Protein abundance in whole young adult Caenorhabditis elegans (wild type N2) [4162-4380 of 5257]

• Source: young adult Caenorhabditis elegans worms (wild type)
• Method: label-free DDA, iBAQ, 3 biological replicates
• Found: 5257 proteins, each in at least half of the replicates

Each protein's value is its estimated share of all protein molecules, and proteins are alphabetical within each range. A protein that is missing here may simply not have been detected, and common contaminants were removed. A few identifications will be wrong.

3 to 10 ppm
ABC transporter domain-containing protein (abt-4); Activated in Blocked Unfolded protein response (abu-13); ACid Phosphatase family (acp-2); 2-amino-3-carboxymuconate-6-semialdehyde decarboxylase (acsd-1); WD and tetratricopeptide repeats protein 1 (adpr-1); Serine/threonine-protein kinase akt-2 (akt-2); Chitobiosyldiphosphodolichol beta-mannosyltransferase (algn-1); K Homology domain-containing protein (ascc-1); Peptidase A1 domain-containing protein (asp-8); Ig-like domain-containing protein (avr-15); Uncharacterized protein (B0001.2); F-box domain-containing protein (B0393.3); Bromodomain adjacent to zinc finger domain protein 2 (baz-2); Dual oxidase 1 (bli-3); Alpha-1,6-mannosyl-glycoprotein 2-beta-N-acetylglucosaminyltransferase (C16D9.4); BTB domain-containing protein (C25A11.2); phospholipase A2 (C45B2.6); MATH (Meprin-associated Traf homology) domain containing (C49A9.6).
Uncharacterized protein C56G2.3 (C56G2.3); Caveolin-2 (cav-2); CaDmium Responsive (cdr-7); Chromo domain-containing protein (cec-7); non-specific serine/threonine protein kinase (CELE_E02H4.6); COX assembly mitochondrial protein (CELE_F01F1.2); CNH domain-containing protein (CELE_F01G4.4); Rab-like protein 6 (CELE_F08G12.1); CUB-like domain-containing protein (CELE_F10A3.4); Hydrolase_4 domain-containing protein (CELE_F10D2.10); RING-type domain-containing protein (CELE_F19B10.10); CHK kinase-like domain-containing protein (CELE_F20D6.5); CRAL-TRIO domain-containing protein (CELE_F20G2.3); EGF-like domain-containing protein (CELE_F21A3.3); DUF4149 domain-containing protein (CELE_F21F3.6); DNA-directed RNA polymerase III subunit RPC4 (CELE_F26E4.4); CTCHY-type domain-containing protein (CELE_F33A8.4); CUB-like domain-containing protein (CELE_F35E12.6).
PDZ domain-containing protein (CELE_F40F9.3); PWWP domain-containing protein (CELE_F43G9.4); RSD-2 N-terminal domain-containing protein (CELE_F52G2.3); Bromo domain-containing protein (CELE_F59E12.1); CX domain-containing protein (CELE_H06I04.6); Integrase zinc-binding domain-containing protein (CELE_K04G7.1); Large ribosomal subunit protein mL64 (CELE_K07A1.10); Bromo domain-containing protein (CELE_K07E3.1); Uncharacterized protein (CELE_K08C7.4); DUF4276 family protein (CELE_K11H12.5); Arrestin_N domain-containing protein (CELE_M01F1.9); Methyltransferase domain-containing protein (CELE_R08F11.4); CRAL-TRIO domain-containing protein (CELE_T03F7.7); Carrier protein (C2) (CELE_T09F3.2); Exportin-T (CELE_T16G12.6); BTB domain-containing protein (CELE_VM106R.1); Probable RNA polymerase II nuclear localization protein SLC7A6OS (CELE_W01G7.4); non-specific serine/threonine protein kinase (CELE_W04B5.5).
Methyltransferase-like protein 13 (CELE_Y34B4A.7); PSP proline-rich domain-containing protein (CELE_Y34D9A.7); BRCT domain-containing protein (CELE_Y37E11B.10); Phospholipid/glycerol acyltransferase domain-containing protein (CELE_Y38C1AA.1); Xenotropic and polytropic retrovirus receptor 1 homolog (CELE_Y39A1A.22); Prion-like-(Q/N-rich)-domain-bearing protein (CELE_Y49E10.29); phosphorylase kinase (CELE_Y50D7A.3); DUF38 domain-containing protein (CELE_Y60A3A.8); 1-phosphatidylinositol 4-kinase (CELE_Y75B8A.24); F-box domain-containing protein (CELE_Y82E9BR.19); Glycine N-acyltransferase-like protein (CELE_ZK185.3); Carboxylesterase type B domain-containing protein (cest-2.1); Carboxylesterase type B domain-containing protein (cest-4); Carboxylesterase type B domain-containing protein (cest-5.2); Cilia- and flagella-associated protein 20 (cfap-20); GH18 domain-containing protein (cht-4); Choline kinase A2 (cka-2); Nematode cuticle collagen N-terminal domain-containing protein (col-110).
Deoxyribonuclease TATDN1 (crn-2); P-type Cu(+) transporter (cua-1); CWF19-like protein 2 homolog (cwf-19L2); Ubiquitin carboxyl-terminal hydrolase cyk-3 (cyk-3); Rac GTPase-activating protein 1 (cyk-4); CYtochrome P450 family (cyp-33c9); Cholesterol 7-desaturase (daf-36); Diacylglycerol kinase (dgk-2); Protein kinase domain-containing protein (dlgr-1); Thioredoxin domain-containing protein (dnj-8); Histone-lysine N-methyltransferase, H3 lysine-79 specific (dot-1.1); Transcription factor dpl-1 (dpl-1); COLlagen structural (dpy-14); Dysbindin protein homolog (dsbn-1); Protein EFR3 homolog (efr-3); Collagen alpha-1(IV) chain (emb-9); EndoU domain-containing protein (endu-2); mRNA stability protein (ensa-1).
Autophagy-related protein 11 C-terminal domain-containing protein (epg-7); CDK5RAP1-like protein (F25B5.5); Inositol hexakisphosphate and diphosphoinositol-pentakisphosphate kinase (F46F11.1); DUF3402 domain-containing protein (farl-11); F-box domain-containing protein (fbxc-50); FLYWCH transcription factor 1 (flh-1); Dimethylaniline monooxygenase (fmo-5); Putative glucosylceramidase 4 (gba-4); GEX Interacting protein (gei-15); E3 SUMO-protein ligase gei-17 (gei-17); PAP-associated domain-containing protein (gldr-2); Putative sodium-dependent excitatory amino acid transporter glt-3 (glt-3); Putative sodium-dependent excitatory amino acid transporter glt-4 (glt-4); Golgin-84 (golg-5); G patch domain-containing protein 1 homolog (gpch-1); G-protein regulator 1 (gpr-1/gpr-2); Ground-like domain-containing protein (grl-15); High Incidence of Males (Increased X chromosome loss) (him-17).
Mitochondrial thiamine pyrophosphate carrier (hpo-12); VWFA domain-containing protein (hrg-11.4); MFS domain-containing protein (hrg-14); B30.2/SPRY domain-containing protein (hrpu-1); HORMA domain-containing protein (htp-2); isopentenyl-diphosphate Delta-isomerase (idi-1); Inhibitor of nuclear factor kappa-B kinase epsilon subunit homolog 1 (ikke-1); Peptidase S26 domain-containing protein (immp-1); Integrator complex subunit 5 (ints-5); PNPLA domain-containing protein (ipla-7); Inositol 1,4,5-trisphosphate receptor itr-1 (itr-1); Serine/threonine-protein kinase SULU (kin-18); Condensin-2 complex subunit kle-2 (kle-2); Outer kinetochore KNL1 complex subunit knl-1 (knl-1); VWFA domain-containing protein (kola-1); Beta-lactamase-related domain-containing protein (lact-1); Collagen alpha-2(IV) chain (let-2); Neurotransmitter-gated ion-channel ligand-binding domain-containing protein (lgc-32).
Protein lin-15B (lin-15B); Transcription factor lin-26 (lin-26); Raf homolog serine/threonine-protein kinase (lin-45); Maternal uncoordinated protein 2 (mau-2); Dual specificity tyrosine-phosphorylation-regulated kinase mbk-2 (mbk-2); FHA domain-containing protein (mcrs-1); Mediator of RNA polymerase II transcription subunit 19 (mdt-19); Protein maternal effect lethal 26 (mel-26); MItoGuArdin homolog (miga-1); CDK-activating kinase assembly factor MAT1 (mnat-1); Large ribosomal subunit protein uL11m (mrpl-11); Large ribosomal subunit protein mL49 (mrpl-49); MUTator (mut-16); Eukaryotic translation initiation factor 4E-binding protein Mextli homolog (mxt-1); Zinc metalloproteinase nas-37 (nas-37); Putative nudix hydrolase 1 (ndx-1); NOT2/NOT3/NOT5 C-terminal domain-containing protein (ntl-2); Probable complex I intermediate-associated protein 30, mitochondrial (nuaf-1).
Protein nud-2 (nud-2); Numb-related protein 1 (num-1); Protein-tyrosine-phosphatase (O44448); GDP-fucose protein O-fucosyltransferase 2 (pad-2); Na(+)/H(+) exchanger protein 7 (pbo-4); histone acetyltransferase (pcaf-1); Peptide transporter family 2 (pept-2); Epimerase domain-containing protein (perm-1); p-GlycoProtein related (pgp-9); Serine/threonine-protein kinase plk-2 (plk-2); Mitogen-activated protein kinase pmk-3 (pmk-3); 4'-phosphopantetheine phosphatase (pnk-4); Probable DNA polymerase epsilon subunit 2 (pole-2); HUN domain-containing protein (pqn-80); Proline-rich protein PRCC (prcc-1); SSD domain-containing protein (ptr-25); Glutamyl-tRNA(Gln) amidotransferase subunit A, mitochondrial (Q95Y25); Putative N(4)-(beta-N-acetylglucosaminyl)-L-asparaginase (R04B3.2).
DNA repair protein RAD51 homolog (rad-51); DNA repair and recombination protein RAD54-like (rad-54.b); RAVE complex protein Rav1 C-terminal domain-containing protein (rbc-1); WD_REPEATS_REGION domain-containing protein (rbc-2); Putative ATP-dependent RNA helicase rha-2 (rha-2); RING-type E3 ubiquitin transferase (rnf-126); RING finger protein 145 homolog (rnf-145); Ribosomal RNA-processing protein 8 (rrp-8); RSD-2 domain-containing protein (rsd-2); PWI domain-containing protein (rsr-1); SCAVenger receptor (CD36 family) related (scav-6); Exocyst complex component 6 (sec-15); SURF1-like protein (sft-1); Skp1-related protein (skr-7); Amino acid transporter transmembrane domain-containing protein (slc-36.1); Sodium: Neurotransmitter symporter Family (snf-1); Sorting nexin-12 (snx-14); UBA domain-containing protein (spe-48).
Spondin-1 (spon-1); Xylosyltransferase sqv-6 (sqv-6); UDP-galactose/UDP-N-acetylglucosamine transporter srf-3 (srf-3); Rho-GAP domain-containing protein (srgp-1); Serine or cysteine protease inhibitor (srp-3); Suppressor of spindle checkpoint defect 1 (such-1); PH domain-containing protein (syp-5); t-SNARE coiled-coil homology domain-containing protein (syx-18); Steroid-phosphate phosphatase (T07F12.1); Uncharacterized protein T28D9.4 (T28D9.4); Transcription initiation factor TFIID subunit 4 (taf-4); START domain-containing protein (tag-340); RNA polymerase II-associated factor 1 homolog (tag-343); Rab-GAP TBC domain-containing protein (tbc-20); Rab-GAP TBC domain-containing protein (tbc-9); C-CAP/cofactor C-like domain-containing protein (tbcc-1); Transcription elongation factor B polypeptide 3 (tceb-3); Teneurin-1 (ten-1).
Dimethyladenosine transferase 1, mitochondrial (tfbm-1); WD_REPEATS_REGION domain-containing protein (thoc-3); Transmembrane protein 135 homolog (tmem-135); TRansport of membrane to Cell Surface (trcs-2); Transient receptor potential cation channel subfamily A member 1 homolog (trpa-1); Trafficking protein particle complex subunit 5 (trpp-5); Serine-rich adhesin for platelets (tsct-2); Tumor susceptibility gene 101 protein (tsg-101); Tetratricopeptide repeat protein 7 N-terminal domain-containing protein (ttc-7); UBC core domain-containing protein (ubc-6); UnCoupling Protein (Mitochondrial substrate carrier) (ucp-4); UDP-glucuronosyltransferase (ugt-18); glucuronosyltransferase (ugt-54); glucuronosyltransferase (ugt-57); Ryanodine receptor (unc-68); WW domain-binding protein wbp-11 (wbp-11); ABC transporter domain-containing protein (wht-7); Serine/threonine-protein kinase WNK (wnk-1).
Probable ATP-dependent RNA helicase spindle-E (ythc-2); Box C/D snoRNA protein 1 (zhit-3); Uncharacterized protein ZK643.5 (ZK643.5).